**SHTN1 (Shootin-1) in Homo sapiens (entries 1 to 245 of 737)**

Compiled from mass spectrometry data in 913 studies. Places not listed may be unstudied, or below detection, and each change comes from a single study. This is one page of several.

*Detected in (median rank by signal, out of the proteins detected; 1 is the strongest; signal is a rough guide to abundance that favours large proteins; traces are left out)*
K029A cells | #17 of 6600 (1 study)
mammary epithelial and breast cancer cell lines | #220 of 4300 (1 study)
lung airway cells | #140 of 1500 (1 study)
MCF7 and T47D cells | #380 of 7400 (1 study)
NCM460 cells | #160 of 1300 (1 study)
pleura | #340 of 5500 (1 study)
COR-L24 cells | #500 of 8500 (1 study)
A549-hACE2 cells | #450 of 6700 (1 study)
A549-hACE2 cells (Homo sapiens with Severe acute respiratory syndrome coronavirus 2) | #460 of 6700 (1 study)
epidermis of skin equivalent | #340 of 3700 (1 study)
A549 cells (Homo sapiens with Simian adenovirus Y25 with Severe acute respiratory syndrome coronavirus 2) | #460 of 6400 (1 study)
ovarian clear cell carcinoma cells | #480 of 6100 (1 study)
MCF7-TR cells | #230 of 1300 (1 study)
trophoblast stem cells | #460 of 5200 (2 studies, 150 to 780)
BeWo b30 cells | #420 of 4000 (1 study)
RERF-LC-KJ cells | #380 of 3300 (1 study)
Ishikawa cells | #560 of 6800 (1 study)
NCI-H1568 cells | #590 of 7200 (1 study)
testis | #540 of 5700 (1 study)
SK-BR-3 cells | #540 of 5600 (3 studies, 270 to 1900)
EBC-1 cells | #610 of 7100 (1 study)
mammary xenograft tumor (Homo sapiens with Mus musculus) | #670 of 8100 (1 study)
GSC456 glioblastoma stem cells | #620 of 7000 (1 study)
Panc 10.05 cells | #580 of 5500 (1 study)
Huh7 cells (Homo sapiens with MERS coronavirus) | #700 of 6900 (1 study)
midbrain organoids | #560 of 4400 (2 studies, 380 to 750)
synovial membrane | #720 of 7000 (1 study)
brain organoids (Homo sapiens with Oropouche virus) | #620 of 5200 (1 study)
KM12L4a cells | #660 of 5600 (1 study)
LS180 cells | #930 of 11000 (1 study)
SKOV3-IP1 cells | #720 of 6300 (1 study)
prefrontal cortex | #870 of 8500 (1 study)
Huh1 cells | #730 of 5900 (2 studies, 580 to 880)
cortical plate | #480 of 2600 (1 study)
HaCaT cells (Homo sapiens with Human alphaherpesvirus 1) | #760 of 5800 (1 study)
cultured breast cell line | #850 of 6900 (1 study)
MelJuSo cells | #850 of 6700 (1 study)
LNCaP AI cells | #860 of 6700 (1 study)
liver spheroids | #820 of 5900 (1 study)
cancer cell lines | #870 of 6600 (1 study)
VL-17A cells | #840 of 6100 (1 study)
cortical organoids | #750 of 4900 (4 studies, 270 to 1200)
SW480 and SW620 cells | #660 of 3700 (1 study)
retinal pigment epithelium | #920 of 7100 (1 study)
embryoid bodies | #940 of 7200 (1 study)
cervical squamous cell carcinoma cells | #900 of 6300 (1 study)
GP2d cells | #890 of 6200 (1 study)
renal proximal tubular epithelial cells | #980 of 7500 (1 study)
renal proximal tubular epithelial cells (Homo sapiens with BK polyomavirus) | #990 of 7500 (1 study)
pancreatic cancer cell lines | #690 of 3500 (1 study)
OV81.2 cells | #990 of 7200 (1 study)
Caco-2 cells (Homo sapiens with Severe acute respiratory syndrome coronavirus 2) | #830 of 5100 (4 studies, 530 to 1200)
neurons | #890 of 5800 (1 study)
pancreatic neuroendocrine neoplasm | #980 of 7000 (1 study)
iPSC-derived neural cells | #1100 of 8300 (1 study)
KBM-7 cells | #1000 of 7500 (1 study)
SK-OV-3 cells | #770 of 3900 (5 studies, 230 to 1500)
glioblastoma cells | #1100 of 7200 (3 studies, 420 to 4000)
MNT-1 cells | #960 of 5800 (2 studies, 740 to 1200)
premotor cortex | #770 of 3700 (1 study)
HCT116 cells | #910 of 5100 (34 studies, middle half 710 to 1200)
HFFF-TERT fibroblasts (Homo sapiens with Human betaherpesvirus 5) | #1100 of 7800 (1 study)
TT cells | #1200 of 8100 (1 study)
HCT-15 cells | #990 of 5900 (2 studies, 440 to 1500)
bronchoalveolar lavage fluid (Homo sapiens with Severe acute respiratory syndrome coronavirus 2) | #350 of 720 (1 study)
hippocampal graft (Homo sapiens with Mus musculus) | #1100 of 7600 (1 study)
SK-MEL-28 cells | #1400 of 11000 (1 study)
hepatocyte spheroids | #750 of 3200 (3 studies, 640 to 1700)
Merkel cell carcinoma xenograft tumor (Homo sapiens with Mus musculus) | #1400 of 11000 (1 study)
MEL202 R625G-DEG cells | #1200 of 7900 (1 study)
iPSC-derived neurons | #1100 of 6900 (5 studies, 560 to 4700)
A549 cells (Homo sapiens with Severe acute respiratory syndrome coronavirus 2) | #860 of 4100 (4 studies, 390 to 1600)
choroid plexus organoids | #1100 of 6300 (1 study)
ileum | #820 of 3500 (1 study)
hippocampus | #890 of 4100 (4 studies, 600 to 1600)
Caco-2 cells | #1000 of 5200 (5 studies, 780 to 1800)
cerebral cortex | #1000 of 5500 (5 studies, 550 to 2700)
luminal progenitor cells | #1100 of 5800 (1 study)
HK-2 cells (Homo sapiens with Severe acute respiratory syndrome coronavirus 2) | #940 of 4300 (1 study)
AML cells | #1100 of 6200 (2 studies, 720 to 1500)
iPSC-derived retinal pigment epithelium | #1300 of 7600 (1 study)
monocytes | #780 of 2900 (4 studies, 640 to 1300)
mature monocyte-derived dendritic cells | #900 of 3800 (1 study)
double-positive cells | #1100 of 5800 (1 study)
monocyte-derived dendritic cells | #680 of 2100 (1 study)
A549 cells | #1200 of 6200 (29 studies, middle half 850 to 1600)
Panc-1 cells | #1100 of 5600 (8 studies, middle half 830 to 1500)
Huh7 cells (Homo sapiens with SARS coronavirus) | #1200 of 6500 (1 study)
HT-29 cells | #1300 of 7500 (5 studies, 140 to 2900)
LS1034 cells | #1300 of 7900 (1 study)
SNU-C5 cells (Homo sapiens with Escherichia coli) | #1400 of 9100 (1 study)
iPSC-derived astrocytes (Homo sapiens with JC polyomavirus) | #1300 of 7600 (1 study)
induced neurons | #1200 of 5900 (5 studies, 660 to 3000)
Huh7 cells (Homo sapiens with Severe acute respiratory syndrome coronavirus 2) | #1200 of 5900 (2 studies, 250 to 2100)
white matter | #780 of 2600 (5 studies, 500 to 950)
monocyte-derived mature dendritic cells | #980 of 3900 (1 study)
tumor | #1200 of 6200 (1 study)
iPSC-derived midbrain dopaminergic neurons | #1300 of 6800 (2 studies, 730 to 1900)
PANC-1 and stellate cell co-culture | #740 of 2200 (1 study)
pancreatic islets | #1100 of 4700 (3 studies, 980 to 1900)
oocytes | #700 of 1900 (1 study)
HPAC cells | #1300 of 6100 (1 study)
ARPE-19 cells | #1300 of 6600 (2 studies, 740 to 1900)
LPS141 cells | #1300 of 6600 (1 study)
kidney tubular epithelial cells | #1600 of 9200 (1 study)
SNU-C5 cells | #1400 of 8000 (1 study)
NCI-H2030 cells | #1200 of 5600 (2 studies, 1100 to 1300)
tear fluid | #840 of 2700 (6 studies, 480 to 1100)
A549 cells (Homo sapiens with Influenza A virus) | #1400 of 7100 (4 studies, 840 to 1900)
cultured cancer cells | #1500 of 8300 (1 study)
monocyte-derived mature dendritic cells (Homo sapiens with Human alphaherpesvirus 2) | #1000 of 3900 (1 study)
sperm | #1100 of 4500 (6 studies, 240 to 1900)
SW620 cells | #1400 of 6500 (5 studies, 910 to 2600)
mature monocyte-derived dendritic cells (Homo sapiens with human herpesvirus 1) | #1000 of 3800 (1 study)
MDA-MB-231-LM2 cells | #1300 of 5600 (1 study)
MCF7 cells | #1100 of 4400 (34 studies, middle half 820 to 1400)
intermediate monocytes | #1100 of 4100 (1 study)
THP-1 macrophages (Homo sapiens with Vaccinia virus) | #1500 of 7200 (1 study)
spleen | #1000 of 3200 (1 study)
monocyte-derived mature dendritic cells (Homo sapiens with Human alphaherpesvirus 1) | #1100 of 3900 (1 study)
mature monocyte-derived dendritic cells (Homo sapiens with human herpesvirus 2) | #1100 of 3800 (1 study)
entorhinal cortex | #1200 of 4800 (1 study)
SNU-423 cells | #1400 of 6600 (1 study)
H4 neuroglioma cells | #1100 of 3500 (1 study)
lateral ganglionic eminence | #500 of 770 (1 study)
MDA-MB-468 cells | #1300 of 5600 (5 studies, 750 to 1800)
occipital cortex | #1100 of 3800 (1 study)
SW48 cells | #1000 of 3400 (1 study)
telencephalic organoids | #1400 of 5900 (1 study)
dorsolateral prefrontal cortex | #970 of 2800 (1 study)
Huh7 cells | #1600 of 7300 (10 studies, middle half 1300 to 2000)
MDA-MB-436 cells | #740 of 1600 (1 study)
SiHa cells | #690 of 1400 (1 study)
hepatic progenitor cells | #1100 of 3400 (1 study)
iPSC-derived dopaminergic neurons | #1700 of 8800 (1 study)
exocrine pancreas | #1400 of 5800 (2 studies, 1300 to 1500)
hepatocyte-like cells | #1100 of 3300 (1 study)
A-498 cells | #1400 of 5300 (2 studies, 1100 to 1600)
prostate tumor orthograft (Homo sapiens with Mus musculus) | #1000 of 3000 (1 study)
C3A cells | #1100 of 3400 (1 study)
LM2 cells | #1600 of 7400 (1 study)
CA1 region of hippocampus | #1400 of 5300 (1 study)
2-cell embryo | #1500 of 6100 (1 study)
HCCLM3 cells | #1400 of 5800 (1 study)
lung | #1300 of 4700 (7 studies, 400 to 3000)
BT-474 cells | #1500 of 5800 (4 studies, 610 to 2700)
perirhinal cortex | #1300 of 4900 (1 study)
DLD-1 cells | #1200 of 3800 (9 studies, middle half 820 to 1400)
HaCaT cells | #1400 of 5800 (5 studies, 770 to 2600)
brainstem | #1200 of 4000 (1 study)
prostate cancer organoids | #1600 of 7100 (1 study)
A549 cells (Homo sapiens with Human adenovirus C serotype 5) | #1400 of 5600 (1 study)
stem cell-derived islets | #1300 of 4700 (1 study)
RPTEC/TERT1 cells | #1100 of 3300 (2 studies)
colon cancer cells | #1500 of 6100 (1 study)
U251 cells | #1400 of 5400 (3 studies, 780 to 3100)
patient-derived glioblastoma cells | #1200 of 4100 (1 study)
pancreatic tumor | #1800 of 8200 (2 studies, 1500 to 2000)
LNCaP cells | #1400 of 5000 (8 studies, middle half 790 to 2000)
intrahepatic cholangiocarcinoma cell lines | #1000 of 2700 (1 study)
colon mucosa | #1300 of 4200 (3 studies, 1200 to 1900)
substantia nigra | #1400 of 5000 (2 studies, 1300 to 1500)
monocyte-derived macrophages | #1200 of 3900 (10 studies, middle half 850 to 1400)
germinal vesicle oocytes | #1500 of 6000 (1 study)
metastatic pancreatic ductal adenocarcinoma tumor | #1700 of 7000 (1 study)
dentate gyrus | #1400 of 4900 (1 study)
iPSC-derived neuronal cells | #1800 of 7600 (1 study)
22Rv1 cells | #1500 of 5600 (6 studies, 410 to 2900)
CaOV3 cells | #1400 of 5000 (1 study)
macrophages | #1200 of 3600 (2 studies, 680 to 1800)
cerebral organoids | #1600 of 6100 (7 studies, 760 to 2300)
RCC4 cells | #1600 of 6300 (1 study)
H1944 cells | #1000 of 2700 (1 study)
breast tumor | #1300 of 4100 (7 studies, 880 to 2400)
OCI-AML3 cells | #1400 of 5100 (2 studies, 1400 to 1500)
Ewing sarcoma xenograft tumors (Homo sapiens with Mus musculus) | #1500 of 5600 (1 study)
A549 cells (Homo sapiens with Influenza B virus) | #1500 of 5300 (1 study)
SKM-1 cells | #1600 of 6000 (1 study)
microglia | #1700 of 7200 (1 study)
iPSC-derived microglia | #1400 of 4800 (4 studies, 170 to 1900)
LM3 cells | #1500 of 5300 (1 study)
ovarian tumor | #1800 of 7300 (3 studies, 1700 to 3100)
HEK293 Flp-In cells | #1900 of 8400 (1 study)
tear fluid and conjunctival cells | #690 of 1100 (1 study)
temporal cortex | #1500 of 4800 (2 studies, 1300 to 1600)
ABC-1 cells | #1200 of 3300 (1 study)
anterior lens capsule | #1600 of 5500 (1 study)
Hep3B2.1-7 cells | #1700 of 6600 (1 study)
pancreatic duct-like organoids | #1400 of 4200 (1 study)
ACH-3P cells | #1100 of 2600 (1 study)
placenta barrier model | #1800 of 7000 (1 study)
MDA-MB-415 cells | #1400 of 4000 (1 study)
T47D cells | #1400 of 4300 (8 studies, middle half 1000 to 1600)
kidney tubulointerstitium | #1800 of 6800 (1 study)
NCI-H292 cells | #1700 of 6000 (1 study)
medulla oblongata | #1200 of 2900 (1 study)
brainstem organoids | #1200 of 3000 (1 study)
MCF10A cells | #1900 of 7200 (5 studies, 990 to 4400)
MD55A3 cells | #1900 of 7700 (1 study)
T-REx-293 cells | #1900 of 7100 (2 studies, 1400 to 2300)
brain | #1500 of 4700 (5 studies, 1300 to 3400)
bronchoalveolar lavage fluid | #970 of 1900 (4 studies, 350 to 1700)
colorectal cancer organoids | #1800 of 6300 (2 studies, 560 to 3000)
hESC-derived organoids | #1900 of 7200 (1 study)
colon goblet cells | #1800 of 6800 (1 study)
MKL-1 cells (Homo sapiens with Merkel cell polyomavirus) | #1400 of 3900 (1 study)
pancreatic β-like cell spheroids | #1100 of 2400 (1 study)
iPSC-derived macrophages | #1500 of 4500 (4 studies, 870 to 3800)
iPSC-derived myoblasts | #1700 of 5700 (1 study)
Flp-In T-REx 293 cells | #2100 of 8300 (1 study)
adipose tissue mast cells | #1200 of 3000 (1 study)
peripheral blood mononuclear cells | #1800 of 6300 (3 studies, 910 to 2900)
frontal lobe | #1200 of 3000 (1 study)
BT-549 cells | #1900 of 7000 (3 studies, 1200 to 2700)
monocytes (Homo sapiens with Zika virus) | #1200 of 2800 (1 study)
BT-20 cells | #1800 of 6000 (2 studies, 1500 to 2100)
AGS cells | #1700 of 5300 (3 studies, 1600 to 1900)
glioblastoma tumor | #1300 of 3100 (1 study)
H441 cells | #2100 of 7700 (2 studies, 2000 to 2100)
CFPAC-1 cells | #1100 of 2300 (1 study)
Flp-In 293 cells | #2000 of 7700 (1 study)
A549-ACE2 cells | #1800 of 5700 (3 studies, 480 to 2000)
circulating osteoprogenitor cells | #1300 of 2900 (1 study)
frontal cortex | #1400 of 3500 (6 studies, 890 to 1900)
HepG2 cells | #1900 of 6200 (19 studies, middle half 1600 to 2500)
PEO1 cells | #1900 of 6300 (1 study)
MFM223 and MDA-MB-231 cells | #2000 of 6900 (1 study)
KYSE-270 cells | #2200 of 8300 (1 study)
WaGa cells (Homo sapiens with Merkel cell polyomavirus) | #1500 of 4200 (1 study)
glioma stem cells | #2200 of 8500 (2 studies, 1900 to 2500)
metastatic tumor | #1100 of 2100 (1 study)
CD34+ hematopoietic stem/progenitor cells | #2000 of 7000 (1 study)
OECM-1 cells | #2000 of 6700 (1 study)
OVCAR-3 cells | #2100 of 7300 (3 studies, 1300 to 2500)
ovarian carcinoma | #1600 of 4400 (1 study)
epithelium overlying fibroblastic foci | #1200 of 2500 (1 study)
NCI-H660 cells | #2400 of 9500 (1 study)
HFFF2 cells (Homo sapiens with Human betaherpesvirus 5) | #2000 of 6800 (1 study)
colon organoids | #1400 of 3300 (3 studies, 1300 to 1900)
GAMG cells | #2100 of 7000 (2 studies, 2000 to 2100)
HK-2 cells | #1700 of 4600 (2 studies, 920 to 2400)
HGEK-16 gingival keratinocytes (Homo sapiens with Aggregatibacter aphrophilus with Aggregatibacter actinomycetemcomitans) | #1400 of 3300 (1 study)
SW1463 cells | #2300 of 8600 (1 study)
urothelial cells | #2200 of 7500 (1 study)
fibroblasts (Homo sapiens with human cytomegalovirus) | #2000 of 6600 (1 study)